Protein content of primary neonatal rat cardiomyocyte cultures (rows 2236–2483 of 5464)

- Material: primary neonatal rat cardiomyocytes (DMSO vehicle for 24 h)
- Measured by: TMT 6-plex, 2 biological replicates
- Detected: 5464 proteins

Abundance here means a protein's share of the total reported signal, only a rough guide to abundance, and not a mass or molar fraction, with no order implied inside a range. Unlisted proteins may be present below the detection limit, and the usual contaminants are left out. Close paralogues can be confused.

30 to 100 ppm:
- Abcc9 ATP-binding cassette sub-family C member 9 [Q63563]
- Abhd16a Phosphatidylserine lipase ABHD16A [Q6MG55]
- Acadsb Short/branched chain specific acyl-CoA dehydrogenase, mitochondrial [P70584]
- Acap2 Arf-GAP with coiled-coil, ANK repeat and PH domain-containing protein 2 [Q5FVC7]
- Acat2 Acetyl-CoA acetyltransferase, cytosolic [Q5XI22]
- Acp2 Lysosomal acid phosphatase [P20611]
- Acta1 Actin, alpha skeletal muscle [P68136]
- Add3 Gamma-adducin [Q62847]
- Afg1l AFG1-like ATPase [Q32PX9]
- Aga N(4)-(Beta-N-acetylglucosaminyl)-L-asparaginase [P30919]
- Akap5 F1LPP6_RAT A-kinase anchor protein 5 [F1LPP6]
- Akr1c15 Aldo-keto reductase family 1 member C15 [D3ZF77]
- Alcam CD166 antigen [O35112]
- Ankmy2 D3ZC34_RAT Ankyrin repeat and MYND domain containing 2 (Predicted) [D3ZC34]
- Anpep Aminopeptidase N [P15684]
- Apoo M0R7V3_RAT Protein Apoo [M0R7V3]
- Appl1 D3ZWA8_RAT Protein Appl1 [D3ZWA8]
- Arf5 ADP-ribosylation factor 5 [P84083]
- Arhgef17 D4ADZ1_RAT Protein Arhgef17 [D4ADZ1]
- Arhgef6 Rho guanine nucleotide exchange factor 6 [Q5XXR3]
- Arhgef7 Rho guanine nucleotide exchange factor 7 [O55043]
- Arl6ip5 PRA1 family protein 3 [Q9ES40]
- Arpc3 B2GV73_RAT Actin related protein 2/3 complex, subunit 3 [B2GV73]
- Arpc4 B2RZ72_RAT Actin related protein 2/3 complex, subunit 4 (Predicted), isoform CRA_a [B2RZ72]
- Atpaf2 D3ZTW7_RAT ATP synthase mitochondrial F1 complex assembly factor 2 (Predicted), isoform CRA_c [D3ZTW7]
- Auh Methylglutaconyl-CoA hydratase, mitochondrial [F1LU71]
- Banf1 Barrier-to-autointegration factor [Q9R1T1]
- Bcar1 Breast cancer anti-estrogen resistance protein 1 [Q63767]
- Bckdhb 2-oxoisovalerate dehydrogenase subunit beta, mitochondrial [P35738]
- Cbx5 B2RYU7_RAT Cbx5 protein [B2RYU7]
- Cd1d Antigen-presenting glycoprotein CD1d [Q63493]
- Cd2ap CD2-associated protein [F1LRS8]
- Cdc16 Q4V884_RAT CDC16 cell division cycle 16 homolog (S. cerevisiae) [Q4V884]
- Cdh13 F1M7X3_RAT Protein Cdh13 [F1M7X3]
- Cdk1 Cyclin-dependent kinase 1 [P39951]
- Chchd6 MICOS complex subunit Mic25 [D4A7N1]
- Cherp D3ZAX5_RAT Calcium homeostasis endoplasmic reticulum protein (Predicted) [D3ZAX5]
- Ciao3 Cytosolic iron-sulfur assembly component 3 [Q5BK18]
- Clic5 Chloride intracellular channel protein 5 [Q9EPT8]
- Clpp M0RAD5_RAT ATP-dependent Clp protease proteolytic subunit [M0RAD5]
- Cnpy2 A0JN30_RAT Canopy 2 homolog (Zebrafish) [A0JN30]
- Coasy Q5XIA5_RAT Coenzyme A synthase [Q5XIA5]
- Col6a1 D3ZUL3_RAT Protein Col6a1 [D3ZUL3]
- Cpsf7 Cleavage and polyadenylation specificity factor subunit 7 [Q5XI29]
- Creld2 Protein disulfide isomerase Creld2 [Q4G063]
- Crtap M0R3U4_RAT Protein Crtap [M0R3U4]
- Cryz Quinone oxidoreductase [Q6AYT0]
- Csnk1d Casein kinase I isoform delta [Q06486]
- Csnk2a2 B4F7A9_RAT Casein kinase 2, alpha prime polypeptide [B4F7A9]
- Cstf1 Cleavage stimulation factor subunit 1 [Q5BJQ6]
- Cul4b D3ZK73_RAT Cullin 4B (Predicted) [D3ZK73]
- Cul7 Cullin-7 [D3ZEF4]
- D2hgdh D-2-hydroxyglutarate dehydrogenase, mitochondrial [P84850]
- D3ZSF3 D3ZSF3_RAT Uncharacterized protein
- Dapk3 Death-associated protein kinase 3 [O88764]
- Dip2b F1M8R8_RAT Protein Dip2b [F1M8R8]
- Dis3l2 D3ZIL9_RAT Protein Dis3l2 [D3ZIL9]
- Dnajc9 A8QIC3_RAT DnaJ (Hsp40) homolog, subfamily C, member 9 (Predicted) [A8QIC3]
- Dsc2 D3ZJR7_RAT Protein Dsc2 [D3ZJR7]
- Eci3 Q5M884_RAT Protein Eci3 [Q5M884]
- Eif4ebp1 Eukaryotic translation initiation factor 4E-binding protein 1 [Q62622]
- Elac2 Zinc phosphodiesterase ELAC protein 2 [Q8CGS5]
- Elp3 D4ACM1_RAT Protein Elp3 [D4ACM1]
- Ensa Alpha-endosulfine [P60841]
- Erh F1M4T3_RAT Protein Erh [F1M4T3]
- Erlec1 D3ZF97_RAT Protein Erlec1 [D3ZF97]
- Ermp1 Endoplasmic reticulum metallopeptidase 1 [Q6UPR8]
- Fam49a B0BN65_RAT Family with sequence similarity 49, member A [B0BN65]
- Fbln1 D3ZQ25_RAT Fibulin 1 (Predicted) [D3ZQ25]
- Fbxo40 F1LXQ1_RAT Protein Fbxo40 [F1LXQ1]
- Fbxo6 F-box only protein 6 [Q923V4]
- Fhl3 D3ZPF0_RAT Four and a half LIM domains 3 (Predicted) [D3ZPF0]
- Filip1l D4A900_RAT Protein Filip1l [D4A900]
- Fkbp5 Q5U2T9_RAT FK506 binding protein 5 [Q5U2T9]
- Fuca2 Plasma alpha-L-fucosidase [Q6AYS4]
- G6pc Q5FVM2_RAT Glucose-6-phosphatase [Q5FVM2]
- Gbp1 D3ZKU6_RAT Protein Gbp1 [D3ZKU6]
- Get3 ATPase Get3 [G3V9T7]
- Ggcx F7FCW3_RAT Vitamin K-dependent gamma-carboxylase [F7FCW3]
- Gigyf2 D3ZXW6_RAT Protein LOC100362458 [D3ZXW6]
- Glod5 D3Z9B0_RAT Protein Glod5 [D3Z9B0]
- Glrx5 D4ADD7_RAT Glutaredoxin 5 homolog (S. cerevisiae) (Predicted), isoform CRA_b [D4ADD7]
- Golim4 Golgi integral membrane protein 4 [Q5BJK8]
- Gsta3 Glutathione S-transferase alpha-3 [P04904]
- H1fx D3ZIX4_RAT Protein H1fx [D3ZIX4]
- Hebp2 D3ZHC4_RAT Heme binding protein 2 (Predicted), isoform CRA_b [D3ZHC4]
- Hmbs Porphobilinogen deaminase [P19356]
- Hmgb3 B0BN99_RAT Hmgb3 protein [B0BN99]
- Hmgcs1 Hydroxymethylglutaryl-CoA synthase, cytoplasmic [P17425]
- Hmox1 Heme oxygenase 1 [P06762]
- Hspa12a D3ZC55_RAT Heat shock 70kDa protein 12A (Predicted), isoform CRA_a [D3ZC55]
- Hspb6 Heat shock protein beta-6 [P97541]
- Hypk F1M8A5_RAT Protein Hypk [F1M8A5]
- Iba57 D4ADG2_RAT Protein Iba57 [D4ADG2]
- Igf2bp2 D3ZWZ6_RAT Protein Igf2bp2 [D3ZWZ6]
- Igf2bp3 Ab2-255 [Q7TP50]
- Impact Protein IMPACT [Q5GFD9]
- Irgm Immunity-related GTPase family M protein [Q6AYC2]
- Iscu B2RZ79_RAT Iron-sulfur cluster scaffold homolog (E. coli) [B2RZ79]
- Isg15 D4A3X3_RAT Interferon, alpha-inducible protein (Clone IFI-15K) (Predicted) [D4A3X3]
- Itm2c Integral membrane protein 2C [Q5PQL7]
- Jpt2 Jupiter microtubule associated homolog 2 [Q5BK20]
- Kdsr D3Z9P1_RAT Follicular lymphoma variant translocation 1 (Predicted), isoform CRA_a [D3Z9P1]
- Krt19 Keratin, type I cytoskeletal 19 [Q63279]
- Lamtor1 Ragulator complex protein LAMTOR1 [Q6P791]
- Larp4 M0R7I3_RAT Protein Larp4 [M0R7I3]
- Ldlr Low-density lipoprotein receptor [P35952]
- Lipa Lysosomal acid lipase/cholesteryl ester hydrolase [Q64194]
- LOC100361144 D4A4P3_RAT Protein LOC100361144 [D4A4P3]
- LOC100361861 B2RZ68_RAT Protein Dcaf7 [B2RZ68]
- LOC100911356 G3V907_RAT Protein LOC100911356 [G3V907]
- LOC100912106 D4ADF5_RAT Protein LOC100912106 [D4ADF5]
- Lrrc40 G3V7I7_RAT Leucine rich repeat containing 40 [G3V7I7]
- Macroh2a1 Core histone macro-H2A.1 [Q02874]
- Magi1 Membrane-associated guanylate kinase, WW and PDZ domain-containing protein 1 [Q4L1J4]
- Maip1 m-AAA protease-interacting protein 1, mitochondrial [Q6AY04]
- Map1lc3a Microtubule-associated protein 1 light chain 3 alpha [Q6XVN8]
- Map1s Microtubule-associated protein 1S [P0C5W1]
- Map2k4 F1LP57_RAT Protein Map2k4 [F1LP57]
- Map4k4 F1M754_RAT Mitogen-activated protein kinase kinase kinase kinase 4 (Predicted) [F1M754]
- Mapk9 Mitogen-activated protein kinase 9 [P49186]
- Mapre3 Microtubule-associated protein RP/EB family member 3 [Q5XIT1]
- Mapt D4A1Q2_RAT Microtubule-associated protein [D4A1Q2]
- Marcks Myristoylated alanine-rich C-kinase substrate [P30009]
- Mob4 MOB-like protein phocein [Q9QYW3]
- Mpi Mannose-6-phosphate isomerase [Q68FX1]
- Mrpl15 D4A4B1_RAT Mitochondrial ribosomal protein L15 (Predicted), isoform CRA_c [D4A4B1]
- Mrps26 Small ribosomal subunit protein mS26 [Q9EPJ3]
- Mrto4 F1LTU4_RAT Protein Mrto4 [F1LTU4]
- Msrb3 D4A650_RAT Protein Msrb3 [D4A650]
- Mtr Methionine synthase [Q9Z2Q4]
- Mxra7 M0RA39_RAT Protein Mxra7 [M0RA39]
- Naa25 N-alpha-acetyltransferase 25, NatB auxiliary subunit [Q6QI44]
- Nagk N-acetyl-D-glucosamine kinase [P81799]
- Ndufaf7 Protein arginine methyltransferase NDUFAF7, mitochondrial [Q5XI79]
- Ndufb8 B2RYS8_RAT NADH dehydrogenase (Ubiquinone) 1 beta subcomplex 8 [B2RYS8]
- Nfkb2 Q5U2Z4_RAT Nuclear factor of kappa light polypeptide gene enhancer in B-cells 2, p49/p100 [Q5U2Z4]
- Nit1 F7ESM5_RAT Nitrilase 1, isoform CRA_a [F7ESM5]
- Nmral1 NmrA-like family domain-containing protein 1 [P86172]
- Nop2 D4ACW1_RAT Protein Nop2 [D4ACW1]
- Npepl1 D4A3E2_RAT Aminopeptidase-like 1 (Predicted) [D4A3E2]
- Nrbp1 Q3SWT7_RAT Nuclear receptor binding protein [Q3SWT7]
- Nubp1 Cytosolic Fe-S cluster assembly factor NUBP1 [Q5I0L4]
- Nucks1 Nuclear ubiquitous casein and cyclin-dependent kinase substrate 1 [Q9EPJ0]
- Nudcd1 B5DFD1_RAT NudC domain containing 1 [B5DFD1]
- Nudcd2 NudC domain-containing protein 2 [Q5M823]
- Numb Protein numb homolog [Q2LC84]
- Ogdhl 2-oxoglutarate dehydrogenase-like, mitochondrial [D3ZQD3]
- Oxnad1 D4A0Y4_RAT Oxidoreductase NAD-binding domain containing 1 (Predicted), isoform CRA_b [D4A0Y4]
- Oxsr1 D3ZUC9_RAT Oxidative-stress responsive 1 (Predicted) [D3ZUC9]
- Palm2 D4A4D8_RAT Protein LOC100910655 [D4A4D8]
- Parn D3ZJM8_RAT Poly(A)-specific ribonuclease [D3ZJM8]
- Parvb D3ZKG5_RAT Protein Parvb [D3ZKG5]
- Pcbd2 M0RCX0_RAT Protein Pcbd2 [M0RCX0]
- Pcnp PEST proteolytic signal-containing nuclear protein [Q7TP40]
- Pcolce Procollagen C-endopeptidase enhancer 1 [O08628]
- Pdxk Pyridoxal kinase [O35331]
- Pecr Peroxisomal trans-2-enoyl-CoA reductase [Q9WVK3]
- Pgm2 F7FLB2_RAT Phosphoglucomutase 1 (Predicted) [F7FLB2]
- Pi4k2a Phosphatidylinositol 4-kinase type 2-alpha [Q99M64]
- Pigt D4A604_RAT Phosphatidylinositol glycan, class T (Predicted), isoform CRA_b [D4A604]
- Pik3c2a D3ZTF6_RAT Phosphatidylinositol 3-kinase, C2 domain containing, alpha polypeptide (Predicted), isoform CRA_a [D3ZTF6]
- Pin4 M0RCP9_RAT Protein Pin4 [M0RCP9]
- Pip4k2c Phosphatidylinositol 5-phosphate 4-kinase type-2 gamma [O88370]
- Plcd1 1-phosphatidylinositol 4,5-bisphosphate phosphodiesterase delta-1 [P10688]
- Plin2 Q5U2U5_RAT Perilipin [Q5U2U5]
- Plin4 M0R7S5_RAT Protein Plin4 [M0R7S5]
- Pnpo Pyridoxine-5'-phosphate oxidase [O88794]
- Ppfia1 D3ZZ81_RAT Protein Ppfia1 [D3ZZ81]
- Ppfibp1 D3ZJW3_RAT PTPRF interacting protein, binding protein 1 (Liprin beta 1) (Predicted) [D3ZJW3]
- Ppil1 F7FJ93_RAT Protein Ppil1 [F7FJ93]
- Ppp2r5a D3ZDI7_RAT Protein Ppp2r5a [D3ZDI7]
- Prkag1 5'-AMP-activated protein kinase subunit gamma-1 [P80385]
- Prpf4 D4A7J8_RAT PRP4 pre-mRNA processing factor 4 homolog (Yeast) [D4A7J8]
- Psph Phosphoserine phosphatase [Q5M819]
- Ptpmt1 G3V7B6_RAT Phosphatidylglycerophosphatase and protein-tyrosine phosphatase 1 [G3V7B6]
- Ptpn12 G3V7Q4_RAT Protein Ptpn12 [G3V7Q4]
- Ptprm F1LPJ1_RAT Protein Ptprm [F1LPJ1]
- Pum2 D3ZQL8_RAT Protein Pum2 [D3ZQL8]
- PVR Q5U334_RAT Poliovirus receptor [Q5U334]
- Rab35 Ras-related protein Rab-35 [Q5U316]
- Rae1 mRNA export factor [Q3SWS8]
- Rbbp4 B5DFB2_RAT Protein Rbbp4 [B5DFB2]
- Rbm10 RNA-binding protein 10 [P70501]
- Rbm12 Q6XLI7_RAT Protein LOC100911073 [Q6XLI7]
- Rbm27 F1M1R4_RAT Protein Rbm27 [F1M1R4]
- RGD1305045 D3ZQL1_RAT Protein RGD1305045 [D3ZQL1]
- RGD1312026 D4A563_RAT Protein RGD1312026 [D4A563]
- RGD1564477 D3ZPD0_RAT Protein Ckap2 [D3ZPD0]
- RGD1565486 D3Z8R4_RAT Protein RGD1565486 [D3Z8R4]
- RGD1565536 D3ZKN0_RAT Protein A430105I19Rik [D3ZKN0]
- RGD1566265 G3V6A6_RAT Protein RGD1566265 [G3V6A6]
- Rhot1 Mitochondrial Rho GTPase [A1L1L6]
- Rnf114 E3 ubiquitin-protein ligase RNF114 [Q6J2U6]
- Rps15 Small ribosomal subunit protein uS19 [P62845]
- Rufy1 F1LR42_RAT Protein Rufy1 [F1LR42]
- Sar1b Small COPII coat GTPase SAR1B [Q5HZY2]
- Scamp1 Secretory carrier-associated membrane protein 1 [P56603]
- Scrib D3ZWS0_RAT Protein Scrib [D3ZWS0]
- Scyl1 N-terminal kinase-like protein [Q5M9F8]
- Sdcbp Syntenin-1 [Q9JI92]
- Sephs1 D3ZFY0_RAT Protein Sephs1 [D3ZFY0]
- Septin6 B5DFG5_RAT Protein Sept6 [B5DFG5]
- Serpinb2 Plasminogen activator inhibitor 2 type A [P29524]
- Slc20a2 Sodium-dependent phosphate transporter 2 [Q63488]
- Slc25a1 Tricarboxylate transport protein, mitochondrial [P32089]
- Snx17 Sorting nexin-17 [Q6AYS6]
- Sos1 D4A3T0_RAT Protein Sos1 [D4A3T0]
- Sptlc1 Serine palmitoyltransferase 1 [D4A2H2]
- Srp14 B2RYW7_RAT Protein Srp14 [B2RYW7]
- Srsf10 Q4KM38_RAT FUS interacting protein (Serine-arginine rich) 1 [Q4KM38]
- Stambp STAM-binding protein [Q8R424]
- Stat6 Q1KQ07_RAT Signal transducer and activator of transcription [Q1KQ07]
- Supt6h F1LR36_RAT Protein Supt6h [F1LR36]
- Synj1 Synaptojanin-1 [Q62910]
- Tbc1d13 D4AEG7_RAT Protein Tbc1d13 [D4AEG7]
- Tbl1xr1 D3ZNF4_RAT Protein Tbl1xr1 [D3ZNF4]
- Tbl2 M0RCS2_RAT Protein Tbl2 [M0RCS2]
- Tdrd7 Tudor domain-containing protein 7 [Q9R1R4]
- Tead1 F1M7P3_RAT Protein Tead1 [F1M7P3]
- Thoc2 F1M0V4_RAT Protein Thoc2 [F1M0V4]
- Thoc5 THO complex subunit 5 homolog [Q68FX7]
- Tinagl1 Tubulointerstitial nephritis antigen-like [Q9EQT5]
- Tm9sf4 Transmembrane 9 superfamily member 4 [Q4KLL4]
- Tmem214 Transmembrane protein 214 [A1L1L2]
- Tmem38a Trimeric intracellular cation channel type A [A6ZIQ8]
- Tnpo3 D4AAM0_RAT Protein Tnpo3 [D4AAM0]
- Tollip Toll-interacting protein [A2RUW1]
- Tom1 Q5XI21_RAT Protein Tom1 [Q5XI21]
- Tra2a F7ESB6_RAT Protein Tra2a [F7ESB6]
- Trak1 D4ACC5_RAT Protein Trak1 [D4ACC5]
- Trappc8 F1M9W9_RAT Protein Trappc8 [F1M9W9]
- Trim5 Q6AYT1_RAT Protein Trim5 [Q6AYT1]
- Trip10 Cdc42-interacting protein 4 [P97531]
- Tsta3 G3V762_RAT Protein Tsta3 [G3V762]
- U2surp D3ZAI0_RAT Protein U2surp [D3ZAI0]
- Ube4a Ubiquitin conjugation factor E4 A [Q6P7A2]
- Ubfd1 G3V8E4_RAT Protein Ubfd1 [G3V8E4]
- Ubr2 D4A9U6_RAT Protein Ubr2 [D4A9U6]
- Usp19 M0RDN9_RAT Ubiquitin carboxyl-terminal hydrolase [M0RDN9]
- Vps35l VPS35 endosomal protein-sorting factor-like [Q5XI83]
- Vps4b Q4KLL7_RAT Protein Vps4b [Q4KLL7]
- Vtn Q3KR94_RAT Protein Vtn [Q3KR94]
- Washc1 WASH complex subunit 1 [B2RYF7]
- Xrn1 D4ABN8_RAT Protein LOC100911537 [D4ABN8]
- Yap1 Transcriptional coactivator YAP1 [Q2EJA0]
- Zfp259 D3ZWN1_RAT Protein Zfp259 [D3ZWN1]
- Zwint Outer kinetochore KNL1 complex subunit ZWINT [Q8VIL3]